Title: DDHD1 Phospholipase DDHD1, Homo sapiens

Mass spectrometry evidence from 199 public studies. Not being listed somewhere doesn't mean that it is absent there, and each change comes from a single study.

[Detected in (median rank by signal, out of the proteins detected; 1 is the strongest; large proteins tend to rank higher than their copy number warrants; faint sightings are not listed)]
- COR-L24 cells; no. 690 of 8500 (1 study)
- iPSC-derived astrocytes; no. 930 of 6900 (2 studies, 470 to 1400)
- soleus muscle; no. 920 of 5800 (1 study)
- testis; no. 1000 of 5700 (1 study)
- HFFF2 cells (Homo sapiens with Human betaherpesvirus 5); no. 2200 of 6800 (1 study)
- oocytes; no. 1200 of 1900 (1 study)
- TIG-3 cells; no. 2500 of 6700 (1 study)
- sperm; no. 2200 of 5000 (4 studies, 1400 to 2400)
- brain; no. 2300 of 5500 (2 studies, 2200 to 2400)
- germinal vesicle oocytes; no. 2400 of 6000 (1 study)
- A549-ACE2 cells (Homo sapiens with Severe acute respiratory syndrome coronavirus 2); no. 2600 of 6300 (1 study)
- NCI-H929 cells; no. 3000 of 8500 (1 study)
- OCI-Ly1 cells; no. 2900 of 7900 (1 study)
- A549-ACE2 cells; no. 2600 of 6300 (1 study)
- SaOS-2 cells; no. 2800 of 7000 (1 study)
- 1321N1 cells; no. 3600 of 11000 (1 study)
- LS180 cells; no. 3800 of 11000 (1 study)
- cultured adipocytes; no. 2800 of 6000 (1 study)
- WM239A cells; no. 3100 of 7200 (1 study)
- JJN-3 cells; no. 3400 of 8400 (1 study)
- Ishikawa cells; no. 3200 of 6800 (1 study)
- lymphoma cell lines; no. 3700 of 9100 (1 study)
- SD-1 cells; no. 2900 of 5700 (1 study)
- KG-1a cells; no. 3000 of 6000 (1 study)
- KM12SM cells; no. 3200 of 6700 (1 study)
- NB4 cells; no. 3100 of 6000 (1 study)
- 2-cell embryo; no. 3200 of 6100 (1 study)
- OCI-AML2 cells; no. 3200 of 6100 (1 study)
- iPSC-derived macrophages; no. 3900 of 9100 (1 study)
- KBM-7 cells; no. 3600 of 7500 (1 study)
- KM12C cells; no. 3400 of 6800 (1 study)
- A2780 cells; no. 3600 of 7300 (1 study)
- SW480 cells; no. 3700 of 7700 (2 studies, 2700 to 4800)
- cerebral cortex; no. 3200 of 5600 (3 studies, 2600 to 3800)
- cancer-associated fibroblasts; no. 3400 of 6400 (1 study)
- D283 Med cells; no. 4200 of 9600 (1 study)
- CA1 region of hippocampus; no. 3100 of 5300 (1 study)
- HCT116 cells; no. 3500 of 6700 (15 studies, middle half 2900 to 3800)
- HFFF2 cells; no. 3600 of 6700 (1 study)
- Mast97 cells; no. 4100 of 8700 (1 study)
- cancer cell lines; no. 3600 of 6900 (2 studies, 3500 to 3700)
- Ramos cells; no. 3600 of 6700 (2 studies, 3200 to 3900)
- cardiac organoids; no. 3500 of 6600 (1 study)
- MAST109 cells; no. 4100 of 8700 (1 study)
- KCNR cells; no. 4100 of 8700 (1 study)
- mesangial cells; no. 3700 of 6800 (1 study)
- BT-549 cells; no. 3100 of 4800 (1 study)
- cervical squamous cell carcinoma cells; no. 3600 of 6300 (1 study)
- SCaBER cells; no. 3300 of 5400 (1 study)
- RKO cells; no. 3900 of 7300 (3 studies, 3000 to 4900)
- hippocampus; no. 3200 of 4800 (1 study)
- SH-SY5Y cells; no. 4300 of 8700 (7 studies, 3000 to 5400)
- substantia nigra; no. 3300 of 5200 (1 study)
- Jurkat cells; no. 4100 of 8100 (4 studies, 3200 to 5400)
- peripheral blood leukemia cells; no. 3400 of 5600 (1 study)
- LM2 cells; no. 3900 of 7400 (1 study)
- temporal cortex; no. 3400 of 5300 (1 study)
- SW620 cells; no. 3800 of 6800 (1 study)
- MCF7 cells; no. 4000 of 7600 (8 studies, middle half 3700 to 4200)
- PC-3 cells; no. 3900 of 7200 (6 studies, 2400 to 4700)
- TEX cells; no. 3800 of 6800 (1 study)
- induced neurons; no. 4200 of 8000 (2 studies, 4000 to 4300)
- prefrontal cortex; no. 4300 of 8500 (1 study)
- iPSC-derived neurons; no. 4200 of 8100 (3 studies, 3400 to 4900)
- MEL202 R625G-DEG cells; no. 4200 of 7900 (1 study)
- U2OS cells; no. 4100 of 7600 (5 studies, 2500 to 6000)
- GSC456 glioblastoma stem cells; no. 4000 of 7000 (1 study)
- giant cell tumor of bone cells; no. 4000 of 7000 (1 study)
- OV81.2 cells; no. 4100 of 7200 (1 study)
- NCI-H2030 cells; no. 3800 of 6200 (1 study)
- osteosarcoma cells; no. 4100 of 7100 (1 study)
- white matter; no. 4100 of 6900 (1 study)
- iPSC-derived dopaminergic neurons; no. 4600 of 8800 (1 study)
- induced pluripotent stem cells; no. 4800 of 9600 (3 studies, 4300 to 5500)
- iPSC-derived neuronal cells; no. 4300 of 7600 (1 study)
- bone marrow mesenchymal stem cells; no. 4200 of 7100 (1 study)
- HAP1 cells; no. 4300 of 7400 (4 studies, 2900 to 5000)
- tumor pericytes; no. 3800 of 5600 (1 study)
- HEK293 cells; no. 4600 of 8200 (11 studies, middle half 3500 to 4800)
- JeKo-1 cells; no. 3700 of 5500 (1 study)
- cortical organoids; no. 3900 of 6100 (1 study)
- ovarian clear cell carcinoma cells; no. 4000 of 6100 (1 study)
- MM6 cells; no. 4000 of 5900 (1 study)
- cultured breast cell line; no. 4300 of 6900 (1 study)
- THP-1 cells; no. 4100 of 6100 (1 study)
- cholangiocytes; no. 4500 of 7500 (1 study)
- SNU-C5 cells (Homo sapiens with Escherichia coli); no. 5000 of 9100 (1 study)
- HFFF-TERT fibroblasts (Homo sapiens with Human betaherpesvirus 5); no. 4600 of 7800 (1 study)
- BT-474 cells; no. 4500 of 7300 (2 studies, 3200 to 5800)
- synovial membrane; no. 4400 of 7000 (1 study)
- SNU-C5 cells; no. 4700 of 8000 (1 study)
- GP2d cells; no. 4300 of 6700 (1 study)
- U-87 MG cells; no. 4500 of 7400 (1 study)
- foreskin fibroblasts; no. 5000 of 9000 (1 study)
- SEM cells; no. 4800 of 8100 (1 study)
- Ewing sarcoma cells; no. 4600 of 7300 (1 study)
- U937 cells; no. 4600 of 7300 (1 study)
- cultured cancer cells; no. 5000 of 8300 (1 study)
- embryonic stem cells; no. 5300 of 9300 (2 studies, 4700 to 5900)
- osteoblasts; no. 4600 of 7100 (1 study)
- NALM-6 cells; no. 5000 of 8100 (1 study)
- hippocampal graft (Homo sapiens with Mus musculus); no. 4900 of 7600 (1 study)
- PSN1 cells; no. 5200 of 8900 (1 study)
- Huh7 cells; no. 5300 of 9000 (2 studies, 4700 to 5800)
- SNU-423 cells; no. 4500 of 6600 (1 study)
- A375 cells; no. 5300 of 9000 (1 study)
- BE(2)-C cells; no. 4800 of 7400 (1 study)
- GAMG cells; no. 4500 of 6600 (1 study)
- MDA-MB-231 cells; no. 4800 of 7500 (4 studies, 4300 to 6000)
- SK-MEL-28 cells; no. 5800 of 11000 (1 study)
- HT-29 cells; no. 5300 of 8600 (2 studies, 4100 to 6400)
- HT-1080 cells; no. 5400 of 8900 (1 study)
- HepG2 cells; no. 4900 of 7200 (2 studies, 4400 to 5300)
- LP-1 cells; no. 5300 of 8100 (1 study)
- SK-N-BE(2) cells; no. 5100 of 7600 (1 study)
- Flp-In 293 cells; no. 5100 of 7700 (1 study)
- LX-2 cells; no. 5000 of 7300 (2 studies, 5000 to 5100)
- 1BR3-hTERT cells; no. 5100 of 7400 (1 study)
- HEK293T cells; no. 5300 of 8100 (7 studies, 3700 to 5500)
- MCF7 and T47D cells; no. 5100 of 7400 (1 study)
- embryoid bodies; no. 5800 of 9500 (1 study)
- RC-K8 cells; no. 5300 of 7800 (1 study)
- IMR-90 cells; no. 5200 of 7500 (1 study)
- iPSC-derived cardiomyocytes; no. 5800 of 8600 (2 studies, 4300 to 7200)
- A549 cells; no. 5500 of 7900 (5 studies, 4200 to 6500)
- OPM-2 cells; no. 5600 of 8100 (1 study)
- lentoid bodies; no. 5800 of 8700 (1 study)
- DLD-1 cells; no. 6000 of 9300 (2 studies, 6000 to 6100)
- endothelial colony forming cells; no. 5700 of 8300 (1 study)
- NCI-H660 cells; no. 6300 of 9500 (1 study)
- MDA-MB-468 cells; no. 6800 of 11000 (1 study)

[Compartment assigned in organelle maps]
- cytosol; NCI-H1568 cells, NCI-H1975 cells, NCI-H727 cells, HEK293 cells, SGBS preadipocytes
- cytosol, including cytoskeleton; HCC827 cells, MCF7 cells, NCI-H322 cells, U251 cells

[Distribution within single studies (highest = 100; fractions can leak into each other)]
- MCF7 cells 100, LCC2 cells 90, HCC1954 cells 69, HCC1937 cells 57, down to HCC70 cells 42
- HCC38 cells 100, MCF7 cells 80, SUM149PT cells 72, CAL-51 cells 64, down to T47D cells 40
- SUM185PE cells 100, MDA-MB-453 cells 83, MDA-MB-231 cells 76, BT-549 cells 67, down to HCC1599 cells 53
- MN-60 cells 100, DND-41 cells 91, SUP-B15 cells 85, KARPAS-45 cells 84, down to HAL-01 cells 36
- COR-L24 cells 100, TT cells 3, KYSE-270 cells 1
- HCT116 cells 100, U2OS cells 71, HEK293T cells 55, RPE1 cells 29
- RKO cells 100, U2OS cells 84, HEK293 cells 78, Jurkat cells 49, down to LNCaP cells 9
- fractions of MDA-MB-231 cells: small extracellular vesicles 100, motile vesicles 62, blebbisomes 59, large extracellular vesicles 41

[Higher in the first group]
- 22Rv1 prostate cancer cells vs benign RWPE-1 cells, both in MEM [human 22Rv1 prostate cancer cells vs human RWPE-1 benign prostate epithelial cells]: 2.9× (n=3)
- osteogenic induction for 14 days vs growth medium (day 0), mock control cells [human ASC/TERT1 adipose-derived mesenchymal stem cells carrying an empty vector]: 2.3× (n=3)
- EBV infection (14 days) vs uninfected [primary B cells isolated from human peripheral blood and cultured]: 1.8× (n=3)
- EBV infection (28 days) vs uninfected [primary B cells isolated from human peripheral blood and cultured]: 1.8× (n=3)
- cortical organoids (IDMA medium) vs undifferentiated iPSCs [10-week cortical organoids differentiated from human induced pluripotent stem cells vs human induced pluripotent stem cells (UCLiOO017-A-1 line)]: 1.5× (n=3)
- cortical organoids (BrainPhys medium) vs undifferentiated iPSCs [10-week cortical organoids differentiated from human induced pluripotent stem cells vs human induced pluripotent stem cells (UCLiOO017-A-1 line)]: 1.7× (n=3)
- TGFB1 (10 ng/mL, 48 h) vs untreated [human HCCLM3 hepatocellular carcinoma cells]: 4.5× (n=3)
- NDUFA8 knockout vs wild type [human HEK293T cells]: 1.6× (n=3)
- NDUFB3 knockout vs wild type [human HEK293T cells]: 1.5× (n=3)
- TIMMDC1 knockout vs wild type [human HEK293T cells]: 1.6× (n=3)
- Ngn2-induced neurons (18 days) vs hiPSCs [human hiPSC-derived Ngn2-induced neurons vs human hiPSCs]: 18× (n=2)
- day 2 vs day 0 of neuronal differentiation [H9 human embryonic stem cells differentiating into induced neurons by NGN2 induction]: 1.4× (n=2)
- day 10 vs day 0 of neuronal differentiation [H9 human embryonic stem cells differentiating into induced neurons by NGN2 induction]: 1.3× (n=2)
- day 7 of neuronal induction vs undifferentiated iPSCs [human iPSC-derived cells carrying doxycycline-inducible NGN2, cultured feeder-free]: 2.8× (n=3)
- day 14 of neuronal induction vs undifferentiated iPSCs [human iPSC-derived cells carrying doxycycline-inducible NGN2, cultured feeder-free]: 3.6× (n=3)
- iPSC 201B7 vs parental dermal fibroblasts [human induced pluripotent stem cells 201B7 vs human dermal fibroblasts HDF1388 in culture]: 3.8× (n=3)
- day 3 of neuronal differentiation vs undifferentiated iPSCs [human KOLF2.1J iPSCs differentiated into neurons in culture]: 1.8× (n=5)
- day 4 of differentiation vs day 0 iPSCs [human Ff-I01 iPSCs differentiated into hepatocyte-like cells in 2D culture]: 1.9× (n=2)
- day 7 of differentiation vs day 0 iPSCs [human Ff-I01 iPSCs differentiated into hepatocyte-like cells in 2D culture]: 1.3× (n=3)
- day 9 of differentiation vs day 0 iPSCs [human Ff-I01 iPSCs differentiated into hepatocyte-like cells in 2D culture]: 2.4× (n=3)
- day 11 of differentiation vs day 0 iPSCs [human Ff-I01 iPSCs differentiated into hepatocyte-like cells in 2D culture]: 1.6× (n=3)
- differentiation day 3 (72 h) vs proliferating myoblasts (day -1) [immortalized human KM155C25 skeletal muscle satellite cells]: 1.3× (n=3)
- differentiation day 4 (96 h) vs proliferating myoblasts (day -1) [immortalized human KM155C25 skeletal muscle satellite cells]: 1.4× (n=3)
- LNCaP prostate cancer cells vs benign RWPE-1 cells, both in MEM [human LNCaP prostate cancer cells vs human RWPE-1 benign prostate epithelial cells]: 2.8× (n=3)
- stimulation (anti-CD3/CD28, IL-12, IL-18, 18 h) vs IL-2 only [IL-2 expanded human MAIT cells isolated from blood and cultured]: 1.5× (n=4)
- WEHI-092 (10 µM, 24 h) vs DMSO [human MDA-MB-231 breast cancer cells]: 1.5× (n=5)
- WEHI-092 (24 h) vs DMSO [human MDA-MB-231 breast cancer cells]: 1.5× (n=5)
- hydroxychloroquine vs water control [human MIA PaCa-2 pancreatic cancer cells]: quantified only in HCQ (n=3)
- WEHI-092 (10 µM, 24 h) vs DMSO [human MiaPaCa-2 pancreatic cancer cells]: 1.7× (n=5)
- wheldone (1 µM, 24 h) vs DMSO [human OV231 ovarian cancer cells]: 1.5× (n=3)
- sotorasib plus JWJ-01-306 vs sotorasib alone (5 days) [human pancreatic ductal adenocarcinoma cells]: 3.1× (n=3)
- 5 uM brequinar (7 days) vs DMSO [human PaTu-8902 pancreatic cancer cells]: 2× (n=3)
- PC3 prostate cancer cells vs benign RWPE-1 cells, both in MEM [human PC3 prostate cancer cells vs human RWPE-1 benign prostate epithelial cells]: 15× (n=3)
- rosiglitazone vs DMSO (8 days) [in vitro differentiated human SGBS adipocytes]: 1.7× (n=3)
- differentiated vs undifferentiated, wild type [human SH-SY5Y neuroblastoma cells]: 1.6× (n=3)
- FT671 vs DMSO, undifferentiated [human SH-SY5Y neuroblastoma cells]: 2.1× (n=3)

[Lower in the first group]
- tazemetostat vs DMSO, wild-type HIV-1 infection [human CD4+ T cells infected in vitro with wild-type HIV-1]: 2× (n=6)
- embryoid bodies vs iPSCs [embryoid bodies differentiated from human hi12 iPSCs vs human hi12 induced pluripotent stem cells]: 1.5× (n=3)
- cerebral amyloid angiopathy vs non-demented controls (Braak 0-3) [frontal cortex tissue homogenates from human donors]: 1.8× (n=5)
- PHD2 and GSTP1 double knockout vs control [human HT29 colorectal cancer cells]: 1.6× (n=3)
- day 60 vs day 5 of maturation, wild type [human iPSC-derived cardiomyocytes]: 14× (n=3)
- day 60 vs day 5 of maturation, cTnC D65A mutant [human iPSC-derived cardiomyocytes]: 3.4× (n=3)
- day 10 of neuronal differentiation vs undifferentiated iPSCs [human KOLF2.1J iPSCs differentiated into neurons in culture]: 3× (n=5)
- day 17 of differentiation vs day 0 iPSCs [human Ff-I01 iPSCs differentiated into hepatocyte-like cells in 2D culture]: 1.8× (n=2)
- day 21 of differentiation vs day 0 iPSCs [human Ff-I01 iPSCs differentiated into hepatocyte-like cells in 2D culture]: 1.7× (n=3)
- tamoxifen-resistant (TAMR) vs parental, both serum-starved and unstimulated [human MCF7 breast cancer cells]: 1.5× (n=3)
- sotorasib (5 days) vs DMSO [human pancreatic ductal adenocarcinoma cells]: 3.2× (n=3)
- 10 µM TBBPA vs DMSO (4 days) [in vitro differentiated human SGBS adipocytes]: 2.1× (n=4)
- 10 µM TCBPA vs DMSO (4 days) [in vitro differentiated human SGBS adipocytes]: 2.3× (n=4)
- 10 µM TBBPA vs DMSO (8 days) [in vitro differentiated human SGBS adipocytes]: 1.9× (n=4)
- 10 µM TCBPA vs DMSO (8 days) [in vitro differentiated human SGBS adipocytes]: 2.1× (n=4)

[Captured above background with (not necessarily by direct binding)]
- TCL1A antibody pull-down vs IgG isotype control [immunoprecipitates from human chronic lymphocytic leukemia cells vs immunoprecipitates from human B-cell lysates]: quantified only in CLL TCL1A IP (n=3)
- HA-miniTurboID-DPP9 pull-down vs DPP9 knockout cells without bait [streptavidin pull-downs of biotinylated proteins from human HEK293 DPP9 knockout Flp-In T-REx cells]: quantified only in mTB-DPP9 bait (n=3)
- BirA*-LSD1 pull-down vs BirA*-NLS [streptavidin pull-downs from human HEK293T cells transiently expressing BirA* fusion proteins]: quantified only in LSD1 bait (n=3)
- GFP-TRIB3 pull-down vs GFP alone [anti-GFP pull-downs from human HEK293T cells transiently expressing GFP-fusion proteins]: quantified only in TRIB3 WT (n=3)
- GFP-TRIB3 C-terminal deletion pull-down vs GFP alone [anti-GFP pull-downs from human HEK293T cells transiently expressing GFP-fusion proteins]: quantified only in TRIB3 dC (n=3)
- FLAG-USP19 pull-down vs FLAG-MXRA8 pull-down [anti-FLAG pull-downs from human HEK293T cells]: 4.9× (n=4)
- HA-AURORA A pull-down vs empty vector control, both with RNase treatment [anti-HA immunoprecipitates from thymidine-synchronized S-phase human MV4-11 cells]: quantified only in AURKA bait +RNase (n=2)

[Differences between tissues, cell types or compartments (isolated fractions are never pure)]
- late vs early endosomes, infected without amphotericin B [Homo sapiens A549 cells]: 1.9× higher (n=3)

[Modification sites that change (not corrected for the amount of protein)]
- S11 phosphorylation (Q8NEL9): MRTX1257 (24 h) vs DMSO [human SW837 colorectal cancer cells]: 1.7× lower (n=4)
- S723 and/or S727 phosphorylation (Q8NEL9): cisplatin for 24 h vs untreated, V5-CT45 cells [human OVCAR5 ovarian cancer cells]: 1.8× higher (n=4)
- S768 phosphorylation (Q8NEL9): 30 min anti-IgM stimulation vs unstimulated, both with DMSO solvent [human BL-2 Burkitt lymphoma cells]: 1.7× higher (n=2)
- S790 phosphorylation (Q8NEL9): 10% serum (10 min) vs untreated [human cardiac myocytes (HCM) in culture]: 11× higher (n=4)
- S790 phosphorylation (Q8NEL9): 10% serum (10 min) vs untreated [human DLD-1 cells]: 3.6× higher (n=4)
- S8 phosphorylation (Q8NEL9): Salmonella infection (30 min) vs uninfected [human HCT116 cells]: 1.6× lower (n=3)
- S8 phosphorylation (Q8NEL9): Salmonella infection for 2 h vs 30 min [human HCT116 cells]: 1.6× higher (n=3)
- S8 phosphorylation (A0A087X0H7): SCF (8 min) vs untreated [human skin-derived mast cells cultured from skin]: 3.5× lower (n=3)
- S8 phosphorylation (A0A087X0H7): SCF (8 min) vs untreated [human skin-derived mast cells cultured from foreskin tissue]: 3.5× lower (n=3)
- Y3 phosphorylation (Q8NEL9): doxycycline-induced KRAS G12D vs vehicle [human iPSC-derived alveolar epithelial type 2 cells carrying doxycycline-inducible KRAS G12D]: 1.3× higher (n=4)